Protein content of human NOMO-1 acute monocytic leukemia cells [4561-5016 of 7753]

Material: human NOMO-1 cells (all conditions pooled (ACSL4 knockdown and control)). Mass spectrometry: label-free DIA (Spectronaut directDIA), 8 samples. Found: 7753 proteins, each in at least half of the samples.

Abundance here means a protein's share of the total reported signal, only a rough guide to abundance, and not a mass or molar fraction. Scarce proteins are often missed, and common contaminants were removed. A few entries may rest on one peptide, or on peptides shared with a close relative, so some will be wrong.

rank,gene,share (ppm)
4561,NUCB2,12
4562,UPRT,12
4563,RIOK1,12
4564,TRPV2,12
4565,MRTFA,12
4566,HOMEZ,12
4567,CRIPT,11
4568,PSMG4,11
4569,RDH10,11
4570,PRKCA,11
4571,POFUT2,11
4572,KIN,11
4573,TTC5,11
4574,MVB12A,11
4575,DOCK7,11
4576,SCRN3,11
4577,B4GALT5,11
4578,WRAP53,11
4579,GSTZ1,11
4580,PGPEP1,11
4581,PDPK1,11
4582,RAD18,11
4583,ENSEMBL:ENSBTAP00000038329,11
4584,USF1,11
4585,GAS2L1,11
4586,DDX31,11
4587,FLVCR1,11
4588,HELZ,11
4589,GPATCH1,11
4590,RANBP6,11
4591,SRA1,11
4592,NECTIN1,11
4593,PARD6B,11
4594,GNG5,11
4595,ATPAF1,11
4596,RETN,11
4597,STXBP1,11
4598,RPUSD3,11
4599,ENDOD1,11
4600,WARS2,11
4601,PDK3,11
4602,AATF,11
4603,GGA3,11
4604,PASK,11
4605,TRIOBP,11
4606,PON2,11
4607,GSE1,11
4608,ISCU,11
4609,NSMCE3,11
4610,PPFIA1,11
4611,ZNF687,11
4612,RASSF4,11
4613,CCDC88B,11
4614,EPSTI1,11
4615,UBFD1,11
4616,CDC42EP4,11
4617,SIRT6,11
4618,SH3GLB2,11
4619,ANAPC2,11
4620,CDCA7,11
4621,FAM76B,11
4622,KIAA1143,11
4623,TAPT1,11
4624,POLE,11
4625,KMT2D,11
4626,MNAT1,11
4627,ADGRL2,11
4628,PLD1,11
4629,GAN,11
4630,CLEC5A,11
4631,TUBAL3,11
4632,NCAPH2,11
4633,BRPF1,11
4634,PTPRA,11
4635,ELL,11
4636,NLRC3,11
4637,PDCD2L,11
4638,CFH,11
4639,RB1CC1,11
4640,ORC4,11
4641,N4BP1,11
4642,GDAP1,11
4643,MORC2,11
4644,ORC3,11
4645,ZNG1B,11
4646,TMEM223,11
4647,MCTP2,11
4648,NMRAL1,11
4649,PIK3R2,11
4650,HMOX1,11
4651,MT-ND6,11
4652,NHLRC3,11
4653,HSP90AB4P,11
4654,TMEM120A,11
4655,ZC3HC1,11
4656,PNPLA2,11
4657,YIPF3,11
4658,METTL26,11
4659,CHKA,11
4660,SZRD1,11
4661,PARP4,11
4662,PRTFDC1,11
4663,AP5M1,11
4664,MIGA2,11
4665,DBI,11
4666,GBP4,11
4667,MIDEAS,11
4668,TMEM167B,11
4669,FTL,11
4670,WDCP,11
4671,ITPR2,11
4672,SLC38A10,11
4673,TRIM16,11
4674,YIPF6,11
4675,LZTFL1,11
4676,DPH5,11
4677,FSAF1,11
4678,SLC12A2,11
4679,TP53I11,11
4680,ANO10,11
4681,PRSS21,11
4682,OSBPL11,11
4683,D2HGDH,11
4684,KHDRBS3,11
4685,COA6,11
4686,TIMM17A,11
4687,DCTN2,11
4688,CASP4,11
4689,ANKH,11
4690,BUB1B,11
4691,SRPK2,11
4692,CAPN7,11
4693,TAX1BP1,11
4694,KIDINS220,11
4695,PIGS,11
4696,ARPP19,11
4697,SHQ1,11
4698,PANK4,11
4699,REEP4,11
4700,TOR3A,11
4701,CEP350,11
4702,SPIN1,11
4703,SLC30A6,11
4704,KCTD5,11
4705,PGRMC1,11
4706,DCAF11,11
4707,RAB33B,11
4708,PTPN9,11
4709,CTNNA1,11
4710,MAN2B2,11
4711,AKAP8L,11
4712,SLC39A14,11
4713,IRAK4,11
4714,RAPGEF6,11
4715,ORC5,11
4716,ARID1B,11
4717,SELENOK,11
4718,PTDSS2,11
4719,EZH2,11
4720,C2CD2,10
4721,BMX,10
4722,NDE1,10
4723,RNF5,10
4724,ORAI1,10
4725,DCTN5,10
4726,NUDT19,10
4727,HELB,10
4728,WIZ,10
4729,NOL10,10
4730,FIBP,10
4731,ACTR8,10
4732,C18orf21,10
4733,UTP6,10
4734,TJP2,10
4735,RPRD2,10
4736,TIMP1,10
4737,PKN2,10
4738,CHCHD1,10
4739,TRMT11,10
4740,TEX2,10
4741,LMO7,10
4742,SUDS3,10
4743,RMND1,10
4744,LPCAT3,10
4745,JARID2,10
4746,PRKAR1B,10
4747,JMJD1C,10
4748,CHPF,10
4749,GALNS,10
4750,TMEM115,10
4751,CDAN1,10
4752,ESF1,10
4753,MTMR1,10
4754,USE1,10
4755,FMR1,10
4756,MARCHF5,10
4757,B3GNT2,10
4758,DTX2,10
4759,CDK4,10
4760,CCDC12,10
4761,PDCD2,10
4762,RPS6KA4,10
4763,ALAS1,10
4764,HOOK3,10
4765,CYRIA,10
4766,ALKBH6,10
4767,SLC7A6,10
4768,SLC35B1,10
4769,RGS14,10
4770,ELMOD2,10
4771,YTHDC1,10
4772,MT1G,10
4773,AMMECR1,10
4774,SUMF1,10
4775,PIBF1,10
4776,CPM,10
4777,XIAP,10
4778,LGALS8,10
4779,TMEM35B,10
4780,CACTIN,10
4781,ZNHIT6,10
4782,GSTCD,10
4783,SDF2,10
4784,VARS2,10
4785,HAUS5,10
4786,COX18,10
4787,ETNK1,10
4788,KIF14,10
4789,ACBD6,10
4790,CNBP,10
4791,SAPCD2,10
4792,PLCG1,10
4793,CENPU,10
4794,NPRL3,10
4795,MARCKS,10
4796,RNASEL,10
4797,CSNK1G3,10
4798,FAM111A,10
4799,SHCBP1,10
4800,EIF4E2,10
4801,RRAGD,10
4802,C1orf122,10
4803,ATF1,10
4804,ANKS1A,10
4805,NDUFB1,10
4806,LACTB,10
4807,NAT1,10
4808,PEX3,10
4809,POP5,10
4810,ARNT,10
4811,VPS26C,10
4812,PGK2,10
4813,ZNF292,10
4814,NEDD4L,10
4815,PIEZO1,10
4816,NAF1,10
4817,IVNS1ABP,10
4818,PHF2,10
4819,RAPGEF2,10
4820,XAGE1A,10
4821,GXYLT1,9.9
4822,C6orf120,9.9
4823,ATG13,9.9
4824,OMA1,9.9
4825,ATG9A,9.9
4826,GPATCH8,9.9
4827,MRPL50,9.9
4828,TRAPPC2/TRAPPC2B,9.9
4829,NUDCD3,9.9
4830,DCP2,9.8
4831,SLAIN2,9.8
4832,RMND5A,9.8
4833,GOLGA5,9.8
4834,CREG2,9.8
4835,NOCT,9.8
4836,CLN6,9.8
4837,CANT1,9.8
4838,TSEN15,9.8
4839,TMEM164,9.8
4840,ZHX1,9.8
4841,RAB31,9.8
4842,HMCES,9.8
4843,MAP1B,9.8
4844,PRDM10,9.8
4845,MDP1,9.8
4846,RICTOR,9.8
4847,SUMF2,9.8
4848,ENSEMBL:ENSBTAP00000007350,9.7
4849,MTHFS,9.7
4850,NQO2,9.7
4851,KNSTRN,9.7
4852,MYB,9.7
4853,HACL1,9.7
4854,TSR3,9.7
4855,EAPP,9.7
4856,TMEM177,9.7
4857,GINS4,9.7
4858,ROBO1,9.7
4859,RXRA,9.7
4860,CARD8,9.7
4861,TAF9,9.7
4862,AKAP9,9.7
4863,GTF2H3,9.7
4864,OSBPL2,9.7
4865,SURF2,9.7
4866,MIF4GD,9.7
4867,CLK2,9.7
4868,HCK,9.7
4869,CAMSAP1,9.7
4870,AMD1,9.7
4871,REEP6,9.7
4872,RETSAT,9.7
4873,CYLD,9.7
4874,MKNK1,9.7
4875,PADI2,9.7
4876,TARBP1,9.7
4877,UCKL1,9.6
4878,FGFR1OP2,9.6
4879,ACSF3,9.6
4880,TRIP11,9.6
4881,STX8,9.6
4882,SLC25A46,9.6
4883,MAP4K1,9.6
4884,NEPRO,9.6
4885,PRMT6,9.6
4886,ALKBH1,9.6
4887,ARHGAP26,9.6
4888,CD151,9.6
4889,LLGL1,9.6
4890,HERC2,9.6
4891,ARIH1,9.6
4892,ALG2,9.6
4893,BID,9.6
4894,APC,9.6
4895,UBE3C,9.5
4896,ALG6,9.5
4897,SIRT3,9.5
4898,MAPK8,9.5
4899,WDR13,9.5
4900,HOOK1,9.5
4901,STAM,9.5
4902,ST14,9.5
4903,BICD2,9.5
4904,LIN54,9.5
4905,MRPL52,9.5
4906,AHCYL2,9.5
4907,TMEM131,9.5
4908,NFKB2,9.5
4909,MALSU1,9.5
4910,MAP4K5,9.5
4911,ZNF22,9.5
4912,RAD51AP1,9.5
4913,TMEM185A,9.4
4914,PDK4,9.4
4915,ATAD2B,9.4
4916,NBEAL2,9.4
4917,DTNBP1,9.4
4918,CSTF2,9.4
4919,MSL1,9.4
4920,NPC1,9.4
4921,NEIL3,9.4
4922,TOP1MT,9.4
4923,CST3,9.4
4924,PANK3,9.4
4925,DOCK6,9.4
4926,CASP6,9.4
4927,ABHD17A,9.4
4928,PIK3R5,9.4
4929,NDUFA3,9.4
4930,ELAC1,9.4
4931,MAVS,9.4
4932,CHSY1,9.4
4933,FKRP,9.4
4934,PXN,9.3
4935,INTS14,9.3
4936,MADD,9.3
4937,BTRC,9.3
4938,TRPT1,9.3
4939,GPR108,9.3
4940,WBP4,9.3
4941,XPR1,9.3
4942,KDM4A,9.3
4943,BRAP,9.3
4944,VMP1,9.3
4945,C1orf52,9.3
4946,LIMCH1,9.3
4947,TMEM68,9.3
4948,AFF1,9.3
4949,ABCB6,9.3
4950,SYNRG,9.3
4951,BRCA2,9.3
4952,C2orf76,9.3
4953,ZZEF1,9.2
4954,STAM2,9.2
4955,HJURP,9.2
4956,CCNE1,9.2
4957,ZP2,9.2
4958,POM121,9.2
4959,NEK1,9.2
4960,ZBED1,9.2
4961,FOXP1,9.2
4962,PACC1,9.2
4963,SP100,9.2
4964,CUTA,9.2
4965,ANAPC15,9.2
4966,ZNF668,9.2
4967,SUCNR1,9.2
4968,GPT2,9.2
4969,SULT1A3/SULT1A4,9.2
4970,TBC1D9B,9.2
4971,GOLGB1,9.2
4972,WDR7,9.2
4973,SETD7,9.2
4974,MMGT1,9.2
4975,MSTO1,9.1
4976,ZNF24,9.1
4977,SETDB1,9.1
4978,SDF4,9.1
4979,DHX57,9.1
4980,SLC30A5,9.1
4981,USP25,9.1
4982,COMTD1,9.1
4983,KDM5C,9.1
4984,GTF2H1,9.1
4985,PARVB,9.1
4986,RBBP9,9.1
4987,GINS1,9.1
4988,LYSMD2,9.1
4989,RAB24,9.1
4990,AEBP2,9.1
4991,ATM,9.1
4992,HPDL,9.1
4993,TRIM24,9.1
4994,SLC7A6OS,9.1
4995,WRN,9.1
4996,PNPLA6,9.1
4997,ANKRD29,9.1
4998,FASTKD5,9.1
4999,GPX7,9.1
5000,ANO6,9
5001,UBE2C,9
5002,CTSH,9
5003,ADSS1,9
5004,TTI2,9
5005,PRKAR2B,9
5006,WNK3,9
5007,CBX2,9
5008,NDUFAB1,9
5009,DLGAP4,9
5010,PRR11,9
5011,GLB1L2,9
5012,PIP4P2,9
5013,TLK1,9
5014,SSH3,9
5015,FNBP4,9
5016,CDS2,9